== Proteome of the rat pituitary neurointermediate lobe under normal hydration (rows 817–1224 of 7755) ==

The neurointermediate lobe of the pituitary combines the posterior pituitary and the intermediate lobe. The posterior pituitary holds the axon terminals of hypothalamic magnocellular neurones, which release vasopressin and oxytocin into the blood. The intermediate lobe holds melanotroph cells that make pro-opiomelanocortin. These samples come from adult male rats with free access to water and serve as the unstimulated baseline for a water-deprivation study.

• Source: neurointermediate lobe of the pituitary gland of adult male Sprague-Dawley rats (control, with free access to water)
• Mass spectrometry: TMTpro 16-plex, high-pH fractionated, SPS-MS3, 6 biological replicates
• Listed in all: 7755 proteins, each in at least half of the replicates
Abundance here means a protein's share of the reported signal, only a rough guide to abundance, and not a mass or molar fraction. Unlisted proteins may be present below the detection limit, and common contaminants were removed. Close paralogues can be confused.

Rank	Gene	Protein name	Abundance (ppm)
817	Srcin1	SRC kinase signaling inhibitor 1	290
818	Mlec	Unc-119 lipid-binding chaperone B	290
819	Txnl1	Thioredoxin-like protein 1	290
820	Abr	Active breakpoint cluster region-related protein	280
821	Atp5po	ATP synthase peripheral stalk subunit OSCP, mitochondrial	280
822	Ppp2r5d	Serine/threonine-protein phosphatase 2A 56 kDa regulatory subunit	280
823	Ctsf	Cathepsin F	280
824	LOC100360302	Protein transport protein sec16	280
825	Ipo9	Importin 9	280
826	Ruvbl1	RuvB-like 1	280
827	Ace	Angiotensin-converting enzyme	280
828	Lima1	LIM domain and actin-binding protein 1	280
829	Nomo1	Nodal modulator 1	280
830	Prpsap2	Phosphoribosyl pyrophosphate synthase-associated protein 2	280
831	Dclk1	Serine/threonine-protein kinase DCLK1	280
832	Itpr1	Inositol 1,4,5-trisphosphate receptor type 1	280
833	Synm	RCG24674, isoform CRA_b	280
834	Pccb	Propionyl coenzyme A carboxylase, beta polypeptide	280
835	Alg2	Alpha-1,3/1,6-mannosyltransferase ALG2	280
836	Acsf2	Medium-chain acyl-CoA ligase ACSF2, mitochondrial	280
837	Sord	Sorbitol dehydrogenase	280
838	Hnrnph2	Heterogeneous nuclear ribonucleoprotein H2	280
839	Thnsl2	Threonine synthase-like 2	280
840	Sh3glb2	Endophilin-B2	280
841	Fkbp15	Peptidylprolyl isomerase	280
842	Bzw1	eIF5-mimic protein 2	280
843	Sec23ip	RCG40648, isoform CRA_b	280
844	Ank1	Ankyrin 1	280
845	Uqcrc2	Cytochrome b-c1 complex subunit 2, mitochondrial	280
846	Psmd13	26S proteasome non-ATPase regulatory subunit 13	280
847	Rpn2	Dolichyl-diphosphooligosaccharide--protein glycosyltransferase subunit 2	280
848	Col6a1	Collagen type VI alpha 1 chain	280
849	Syap1	Synapse associated protein 1, isoform CRA_a	280
850	Vps53	Vacuolar protein sorting-associated protein 53 homolog	280
851	Ahi1	Jouberin	280
852	Smarca5	SWI/SNF related, matrix associated, actin dependent regulator of chromatin, subfamily a, member 5 (Predicted), isoform CRA_a	280
853	Syt5	Synaptotagmin-5	280
854	Rpl19	Large ribosomal subunit protein eL19	280
855	Anp32a	Acidic leucine-rich nuclear phosphoprotein 32 family member A	280
856	Dnaja4	DnaJ (Hsp40) homolog, subfamily A, member 4	280
857	Exoc5	Exocyst complex component 5	280
858	Cops5	COP9 (Constitutive photomorphogenic) homolog, subunit 5 (Arabidopsis thaliana)	280
859	Pdyn	Alpha-neoendorphin	280
860	Ndufa9	NADH dehydrogenase [ubiquinone] 1 alpha subcomplex subunit 9, mitochondrial	280
861	Mycbp2	RCR-type E3 ubiquitin transferase	280
862	Atp2b4	Plasma membrane calcium-transporting ATPase 4	280
863	Cfh	Complement factor H	280
864	Atp8a2	Phospholipid-transporting ATPase	270
865	Dars	Aspartate--tRNA ligase, cytoplasmic	270
866	LOC108348180	Signal recognition particle subunit SRP72	270
867	Fetub	Fetuin-B	270
868	Me2	Malic enzyme	270
869	Rabgap1	G protein-coupled receptor 21 (Predicted), isoform CRA_a	270
870	Xpo7	Exportin 7	270
871	Ctps2	CTP synthase 2	270
872	Nrxn1	Neurexin-1	270
873	Nup133	Nucleoporin 133	270
874	Enpep	Aminopeptidase	270
875	Ptgfrn	Prostaglandin F2 receptor negative regulator	270
876	Ap1m1	AP-1 complex subunit mu-1	270
877	Asph	Aspartate-beta-hydroxylase	270
878	Apeh	Acyl-peptide hydrolase	270
879	Inpp1	Inositol polyphosphate-1-phosphatase	270
880	Erlin2	Erlin-2	270
881	Asl	Argininosuccinate lyase	270
882	Nln	Neurolysin, mitochondrial	270
883	Vsnl1	Visinin-like protein 1	270
884	Actr10	ARP10 actin-related protein 10 homolog (S. cerevisiae)	270
885	Tubb4a	Tubulin beta chain	270
886	Lancl2	LanC lantibiotic synthetase component C-like 2 (Bacterial)	270
887	Apoa1	Apolipoprotein A-I	270
888	Sf3a1	Splicing factor 3a, subunit 1	270
889	Palm3	Paralemmin 3	270
890	Ube2o	Ubiquitin-conjugating enzyme E2O	270
891	Atl1	Atlastin-1	270
892	Exoc2	Exocyst complex component 2	270
893	Man2c1	Alpha-mannosidase	270
894	Aldh4a1	Multifunctional fusion protein	270
895	Basp1	Brain acid soluble protein 1	270
896	Cdc5l	CDC5 cell division cycle 5-like (S. pombe)	270
897	Srp54	Signal recognition particle subunit SRP54	270
898	Eif3e	Eukaryotic translation initiation factor 3 subunit E	270
899	Tmed10	Transmembrane emp24 domain-containing protein 10	270
900	Pabpc1	Polyadenylate-binding protein 1	270
901	Camk1	Calcium/calmodulin-dependent protein kinase type 1	270
902	Rab3a	Ras-related protein Rab-3A	270
903	Lgals1	Galectin-1	270
904	Anxa11	Annexin	270
905	Parp1	Poly [ADP-ribose] polymerase 1	270
906	Rpl14	Large ribosomal subunit protein eL14	270
907	Gspt1	Eukaryotic peptide chain release factor GTP-binding subunit ERF3B-like	270
908	Aldoc	Fructose-bisphosphate aldolase	270
909	Actr1a	Alpha-centractin	270
910	Rps6ka3	Ribosomal protein S6 kinase	270
911	Cab39	Calcium-binding protein 39	270
912	Ddx21	Nucleolar RNA helicase 2	270
913	Myo1d	Unconventional myosin-Id	270
914	LOC690073	NBAS subunit of NRZ tethering complex	270
915	RGD1564420	WASH complex subunit 5	270
916	pRM10	Nucleic acid binding factor pRM10	270
917	Pura	Transcriptional activator protein Pur-alpha	260
918	Rps13	Small ribosomal subunit protein uS15	260
919	Hspa1a	Heat shock 70 kDa protein 1A	260
920	Esd	S-formylglutathione hydrolase	260
921	Fam120b	Family with sequence similarity 120B	260
922	Jup	Junction plakoglobin	260
923	Rph3a	Rabphilin-3A	260
924	Glo1	Lactoylglutathione lyase	260
925	Rps2	Small ribosomal subunit protein uS5	260
926	Otub1	Ubiquitin thioesterase OTUB1	260
927	Nup93	Nuclear pore complex protein Nup93	260
928	Rplp2	Large ribosomal subunit protein P2	260
929	Acss3	Acyl-CoA synthetase short-chain family member 3, mitochondrial	260
930	Srpr	SRP receptor subunit alpha	260
931	Scg5	Neuroendocrine protein 7B2	260
932	Calb2	Calretinin	260
933	Xpo5	Exportin 5	260
934	Flot1	Flotillin-1	260
935	Rasa1	Ras GTPase-activating protein 1	260
936	Ivd	Isovaleryl-CoA dehydrogenase, mitochondrial	260
937	Sorbs2	Sorbin and SH3 domain-containing protein 2	260
938	Trim25	Tripartite motif-containing 25	260
939	Cpne7	Copine-7	260
940	Sf3b3	Splicing factor 3b, subunit 3	260
941	Bcam	Basal cell adhesion molecule	260
942	Dcps	DCS-1	260
943	Htt	Huntingtin	260
944	Impdh2	Inosine-5'-monophosphate dehydrogenase 2	260
945	Sars	Seryl-tRNA synthetase	260
946	Slk	STE20-like serine/threonine-protein kinase	260
947	Usp24	Ubiquitin-specific peptidase 24	260
948	Cryz	Quinone oxidoreductase	260
949	Septin2	Septin-2	260
950	Phb2	Prohibitin	260
951	Arhgef7	Rho guanine nucleotide exchange factor 7	260
952	Sae1	SUMO-activating enzyme subunit 1	260
953	Pcyox1	Prenylcysteine oxidase 1	260
954	Ca1	Carbonic anhydrase 1	260
955	Vps50	Syndetin	260
956	Lrpap1	Alpha-2-macroglobulin receptor-associated protein	260
957	Drg2	Developmentally-regulated GTP-binding protein 2	260
958	Nap1l4	Nucleosome assembly protein 1-like 4	260
959	Tpm1	Tropomyosin alpha-1 chain	260
960	Cd2ap	CD2-associated protein	260
961	Nefl	Neurofilament light polypeptide	260
962	Rab6a	RCG39700, isoform CRA_d	260
963	Pgm3	Phosphoacetylglucosamine mutase	260
964	Serpinh1	Collagen-binding protein	260
965	Anxa1	Annexin A1	260
966	Q7TP38	Amine oxidase	260
967	Farp1	FERM, ARHGEF and pleckstrin domain-containing protein 1	260
968	Ddx46	Probable ATP-dependent RNA helicase DDX46	260
969	Fsd1l	Fibronectin type III and SPRY domain-containing 1-like	250
970	Sec24d	SEC24 homolog D, COPII coat complex component	250
971	LOC100134871	Globin a2	250
972	RGD1303003	ES1 protein homolog, mitochondrial	250
973	Serbp1	SERPINE1 mRNA-binding protein 1	250
974	Psmd6	26S proteasome non-ATPase regulatory subunit 6	250
975	Tbcd	Tubulin-specific chaperone D	250
976	Psma7	Proteasome subunit alpha type	250
977	Calu	Calumenin	250
978	Me1	NADP-dependent malic enzyme	250
979	Nid2	Nidogen-2	250
980	Sh3gl2	Endophilin-A1	250
981	Sod2	Superoxide dismutase [Mn], mitochondrial	250
982	Skp1	S-phase kinase-associated protein 1	250
983	Ahsg	Alpha-2-HS-glycoprotein	250
984	Capzb	F-actin-capping protein subunit beta	250
985	Nolc1	Nucleolar and coiled-body phosphoprotein 1	250
986	Ckap4	Cytoskeleton-associated protein 4	250
987	Ube4b	Ubiquitination factor E4B	250
988	Ppl	Periplakin	250
989	Arl6	ADP-ribosylation factor-like protein 6	250
990	Bin1	Myc box-dependent-interacting protein 1	250
991	Scrib	Scribble planar cell polarity protein	250
992	Rcn2	Reticulocalbin-2	250
993	Apoe	Apolipoprotein E	250
994	Vps45	Vacuolar protein sorting-associated protein 45	250
995	RGD1309534	Ester hydrolase C11orf54 homolog	250
996	Dag1	Alpha-dystroglycan	250
997	Rpl18a	Large ribosomal subunit protein eL20	250
998	Ctsb	Cathepsin B	250
999	Sec23b	Protein transport protein SEC23	250
1000	Hnrnpa3	Heterogeneous nuclear ribonucleoprotein A3	250
1001	Arfgef2	Brefeldin A-inhibited guanine nucleotide-exchange protein 2	250
1002	Ehd2	EH domain-containing protein 2	250
1003	Sart3	Spliceosome-associated factor 3, U4/U6 recycling protein	250
1004	Tjp2	Tight junction protein 2	250
1005	Nit2	Omega-amidase NIT2	250
1006	Abhd16a	Phosphatidylserine lipase ABHD16A	250
1007	Vapa	Vesicle-associated membrane protein-associated protein A	250
1008	Sacm1l	Phosphatidylinositol-3-phosphatase SAC1	250
1009	Mtch1	Mitochondrial carrier 1	250
1010	Pgm2	Pgm2 protein	250
1011	Sgip1	SH3-containing GRB2-like protein 3-interacting protein 1	250
1012	Dbnl	Drebrin-like protein	250
1013	Crym	Ketimine reductase mu-crystallin	250
1014	Ppp1r7	Protein phosphatase 1 regulatory subunit 7	250
1015	Lum	Lumican	250
1016	Dlst	Dihydrolipoyllysine-residue succinyltransferase component of 2-oxoglutarate dehydrogenase complex, mitochondrial	250
1017	Smarca2	SWI/SNF-related, matrix-associated, actin-dependent regulator of chromatin, subfamily a, member 2	250
1018	Eef1b2	Elongation factor 1-beta	250
1019	Sugt1	Protein SGT1 homolog	250
1020	Gsto1	Glutathione S-transferase omega-1	250
1021	Qdpr	Dihydropteridine reductase	250
1022	Gphn	Molybdopterin molybdenumtransferase	250
1023	Ddx19a	RNA helicase	250
1024	Top1	DNA topoisomerase 1	250
1025	Sh3kbp1	SH3 domain-containing kinase-binding protein 1	250
1026	Psma6	Proteasome subunit alpha type-6	250
1027	LOC307347	Nucleoporin SEH1	250
1028	Lcp1	Lymphocyte cytosolic protein 1	250
1029	Ube3a	Ubiquitin-protein ligase E3A	250
1030	Hcfc1	Host cell factor 1	250
1031	Cyb5r1	NADH-cytochrome b5 reductase	250
1032	Add2	Beta-adducin	250
1033	RGD1310209	RIKEN cDNA 5330417C22 gene	240
1034	Xrcc5	X-ray repair cross-complementing protein 5	240
1035	Vac14	Protein VAC14 homolog	240
1036	Fus	FUS RNA-binding protein	240
1037	Zwint	Outer kinetochore KNL1 complex subunit ZWINT	240
1038	Coro2b	Coronin	240
1039	Hgs	Hepatocyte growth factor-regulated tyrosine kinase substrate	240
1040	Nrcam	Neuronal cell adhesion molecule	240
1041	Hnrnpdl	Heterogeneous nuclear ribonucleoprotein D-like	240
1042	Rnh1	Ribonuclease inhibitor	240
1043	Eif3l	Eukaryotic translation initiation factor 3, subunit 6 interacting protein	240
1044	Ndufv1	NADH dehydrogenase [ubiquinone] flavoprotein 1, mitochondrial	240
1045	Mical3	F-actin monooxygenase	240
1046	Exoc7	Exocyst complex component 7	240
1047	LOC684681	H1.2 linker histone, cluster member	240
1048	Rab5b	RAB5B, member RAS oncogene family	240
1049	Mpp2	MAGUK p55 subfamily member 2	240
1050	Mtrex	Mtr4 exosome RNA helicase	240
1051	Phyhipl	Phytanoyl-CoA hydroxylase-interacting protein-like	240
1052	Ppme1	Protein phosphatase methylesterase 1	240
1053	Spock2	SPARC/osteonectin, cwcv and kazal-like domains proteoglycan 2	240
1054	Crkl	Crk-like protein	240
1055	Thumpd1	THUMP domain containing 1	240
1056	Tnks1bp1	Tankyrase 1-binding protein 1	240
1057	Rps16	Small ribosomal subunit protein uS9	240
1058	Eif3d	Eukaryotic translation initiation factor 3 subunit D	240
1059	Sar1a	Inorganic pyrophosphatase 1	240
1060	Pak2	Serine/threonine-protein kinase PAK 2	240
1061	Rab10	RAB10, member RAS oncogene family	240
1062	Add1	Adducin 1 (Alpha), isoform CRA_b	240
1063	Wdr19	WD repeat domain 19	240
1064	Dclk2	Serine/threonine-protein kinase DCLK2	240
1065	Glul	Glutamine synthetase	240
1066	Sbf1	SET-binding factor 1	240
1067	Cox4i1	Cytochrome c oxidase subunit 4 isoform 1, mitochondrial	240
1068	Rps6ka5	Ribosomal protein S6 kinase	240
1069	Pmpca	Alpha-MPP	240
1070	Srgap3	SLIT-ROBO Rho GTPase-activating protein 3	240
1071	Baz1b	Bromodomain adjacent to zinc finger domain protein 1B	240
1072	Cpne3	Copine 3	240
1073	Hadh	Hydroxyacyl-coenzyme A dehydrogenase, mitochondrial	240
1074	Rpsa	Small ribosomal subunit protein uS2	240
1075	Gstt2	Glutathione transferase	240
1076	Rpa1	Replication protein A subunit	240
1077	Eif3m	Eukaryotic translation initiation factor 3 subunit M	240
1078	Clip1	CAP-Gly domain-containing linker protein 1	240
1079	Tardbp	TAR DNA-binding protein 43	240
1080	Emc1	ER membrane protein complex subunit 1	240
1081	Galnt2	Polypeptide N-acetylgalactosaminyltransferase	240
1082	Atxn10	Ataxin-10	240
1083	Eci1	Enoyl-CoA delta isomerase 1, mitochondrial	240
1084	Snx2	Sorting nexin-2	240
1085	Glrx3	Glutaredoxin-3	240
1086	Aldh18a1	Delta-1-pyrroline-5-carboxylate synthase	240
1087	Atp6ap1	ATPase, H+ transporting, lysosomal accessory protein 1	240
1088	Supt5h	Transcription elongation factor SPT5	240
1089	Sec24b	SEC24 homolog B, COPII coat complex component	240
1090	Dkc1	H/ACA ribonucleoprotein complex subunit DKC1	240
1091	Adsl	Adenylosuccinate lyase	240
1092	Ocrl	Phosphoinositide 5-phosphatase	240
1093	Etfb	Electron transfer flavoprotein subunit beta	240
1094	Ppp1cb	Serine/threonine-protein phosphatase PP1-beta catalytic subunit	240
1095	Rab3gap2	Rab3 GTPase-activating protein non-catalytic subunit	240
1096	Akap13	A-kinase anchor protein 13	240
1097	Iah1	Hypertrophic agonist responsive protein B64, isoform CRA_b	240
1098	Preb	Guanine nucleotide-exchange factor SEC12	240
1099	Rnf20	E3 ubiquitin protein ligase	240
1100	Eps15	Epidermal growth factor receptor pathway substrate 15	240
1101	Esyt2	Extended synaptotagmin 2	240
1102	Ddx23	RNA helicase	240
1103	Palm	Paralemmin-1	240
1104	Myl6	Myl6 protein	240
1105	Timp2	Metalloproteinase inhibitor 2	240
1106	Fabp5	Fatty acid-binding protein 5	240
1107	Itga1	Integrin alpha-1	240
1108	Ltbp1	Latent-transforming growth factor beta-binding protein 1	240
1109	Cdc42bpa	Non-specific serine/threonine protein kinase	240
1110	Pfn2	Profilin	240
1111	Rhoa	Transforming protein RhoA	240
1112	Chia	Acidic mammalian chitinase	230
1113	Prxl2a	Peroxiredoxin-like 2A	230
1114	Nt5c3	5'-nucleotidase	230
1115	Pls1	Plastin 1	230
1116	Ampd2	AMP deaminase 2	230
1117	Psmd4	26S proteasome non-ATPase regulatory subunit 4	230
1118	Strap	Serine-threonine kinase receptor-associated protein	230
1119	Dennd4c	DENN domain-containing 4C	230
1120	Dync1li1	Dynein light intermediate chain	230
1121	Gfpt1	Glutamine--fructose-6-phosphate aminotransferase [isomerizing] 1	230
1122	Cnn3	Calponin-3	230
1123	Prkcsh	Glucosidase 2 subunit beta	230
1124	Rock1	Rho-associated protein kinase	230
1125	Hp	Haptoglobin	230
1126	Sdf4	45 kDa calcium-binding protein	230
1127	Etf1	Eukaryotic peptide chain release factor subunit 1	230
1128	Serpinb9		230
1129	Vps26b	Similar to Vacuolar protein sorting 26 homolog (VPS26 protein homolog), isoform CRA_a	230
1130	Gsta4	Glutathione S-transferase alpha-4	230
1131	Trappc10	Trafficking protein particle complex 10	230
1132	Rabep2	Rab GTPase-binding effector protein 2	230
1133	Gbp2	Guanylate-binding protein 2	230
1134	Abca2	ATP-binding cassette sub-family A member 2	230
1135	Stx1a	Syntaxin-1A	230
1136	Dock9	Dedicator of cytokinesis protein 9	230
1137	Dbn1	Drebrin	230
1138	LOC361635	VPS35 endosomal protein-sorting factor-like	230
1139	Map1s	Microtubule-associated protein 1S	230
1140	Aldh9a1	4-trimethylaminobutyraldehyde dehydrogenase	230
1141	Lman2	Lectin, mannose-binding 2	230
1142	Ylpm1	YLP motif-containing protein 1	230
1143	Itga2	Integrin subunit alpha 2	230
1144	Rap1gap	Rap1 GTPase-activating protein	230
1145	Fgb	Fibrinogen beta chain	230
1146	Kars1	Lysine--tRNA ligase	230
1147	Nedd4	E3 ubiquitin-protein ligase	230
1148	Pdha1	Pyruvate dehydrogenase E1 component subunit alpha	230
1149	Ranbp6	RAN-binding protein 6	230
1150	Gak	Cyclin-G-associated kinase	230
1151	Nisch	Nischarin	230
1152	Supt6h	Transcription elongation factor spt6	230
1153	LOC100911485	Mitofusin 2, isoform CRA_a	230
1154	Atl3	Atlastin-3	230
1155	Fndc3a	Fibronectin type III domain containing 3a (Predicted), isoform CRA_a	230
1156	Sptbn2	Spectrin beta chain	230
1157	Col6a2	Collagen type VI alpha 2 chain	230
1158	Spock1	Sparc/osteonectin, cwcv and kazal-like domains proteoglycan 1	230
1159	Rps6ka2	Ribosomal protein S6 kinase	230
1160	Atp5mg	ATP synthase F(0) complex subunit g, mitochondrial	230
1161	Snx5	Sorting nexin-5	220
1162	Hp1bp3	Heterochromatin protein 1-binding protein 3	220
1163	Cryzl1	Crystallin zeta-like 1	220
1164	Anxa7	Annexin	220
1165	Flnc	Filamin-C	220
1166	Lrrc59	Leucine-rich repeat-containing protein 59	220
1167	Fnbp1	Formin-binding protein 1	220
1168	Eml4	EMAP-like 4	220
1169	Fscn1	Fascin	220
1170	Pacsin2	Protein kinase C and casein kinase substrate in neurons 2	220
1171	Cntnap4	Contactin-associated protein family member 4	220
1172	Mylk	Myosin light chain kinase, smooth muscle	220
1173	Ralgapa1	Ral GTPase-activating protein subunit alpha-1	220
1174	Rpl13a	60S ribosomal protein L13a	220
1175	LOC100911677	RCG48334, isoform CRA_e	220
1176	Nmt1	Glycylpeptide N-tetradecanoyltransferase 1	220
1177	Gapvd1	GTPase-activating protein and VPS9 domains 1	220
1178	Abcf1	ATP-binding cassette sub-family F member 1	220
1179	Cacybp	Calcyclin-binding protein	220
1180	Aldh3a2	Aldehyde dehydrogenase	220
1181	Eif3h	Eukaryotic translation initiation factor 3 subunit H	220
1182	Smchd1	Structural maintenance of chromosomes flexible hinge domain-containing 1	220
1183	Mccc2	Methylcrotonoyl-CoA carboxylase beta chain, mitochondrial	220
1184	C1qbp	Complement component 1 Q subcomponent-binding protein, mitochondrial	220
1185	Gucy1b3	Guanylate cyclase	220
1186	Nhlrc2	NHL repeat containing 2 (Predicted)	220
1187	Hibch	3-hydroxyisobutyryl-CoA hydrolase, mitochondrial	220
1188	Rpl32	Large ribosomal subunit protein eL32	220
1189	Kif2a	Kinesin-like protein	220
1190	Scn2a	Sodium channel protein type 2 subunit alpha	220
1191	Gda	Guanine deaminase	220
1192	Ahctf1	AT hook-containing transcription factor 1	220
1193	Pds5a	Sister chromatid cohesion protein PDS5 homolog A	220
1194	Oplah	5-oxoprolinase	220
1195	Ptbp1	Polypyrimidine tract-binding protein 1	220
1196	Myl6b	Similar to Myosin light chain 1 slow a (Predicted)	220
1197	Lancl1	Glutathione S-transferase LANCL1	220
1198	Ptbp3	Polypyrimidine tract-binding protein 3	220
1199	Cpt2	Carnitine O-palmitoyltransferase 2, mitochondrial	220
1200	Gnaz	Guanine nucleotide-binding protein G(z) subunit alpha	220
1201	Ccar1	Cell division cycle and apoptosis regulator 1	220
1202	Rptor	Regulatory-associated protein of MTOR, complex 1	220
1203	Ap3m1	AP-3 complex subunit mu-1	220
1204	Kng1l1	T-kininogen 2	220
1205	Gstm1	Glutathione transferase	220
1206	Rps19l2	40S ribosomal protein S19	220
1207	Cfb	C3/C5 convertase	220
1208	Mink1	Misshapen-like kinase 1	220
1209	Rpl8	Large ribosomal subunit protein uL2	220
1210	LOC100912851	Disco-interacting protein 2 homolog B	220
1211	Gucy1a1	Guanylate cyclase soluble subunit alpha-1	220
1212	Rbmxrtl	RNA-binding motif protein, X chromosome retrogene-like	220
1213	Os9	Protein OS-9	220
1214	Rps12	40S ribosomal protein S12	220
1215	Edc4	Enhancer of mRNA-decapping protein 4	220
1216	Rab11b	Ras-related protein Rab-11B	220
1217	Acot1	Acyl-coenzyme A thioesterase 1	220
1218	Tst	Thiosulfate sulfurtransferase	220
1219	Tm9sf3	Transmembrane 9 superfamily member	220
1220	Prkar1a	cAMP-dependent protein kinase type I-alpha regulatory subunit	220
1221	Atg7	Ubiquitin-like modifier-activating enzyme ATG7	220
1222	Pa2g4	Proliferation-associated protein 2G4	220
1223	Stam	Signal transducing adaptor molecule	220
1224	H1-5	Histone H1.5	220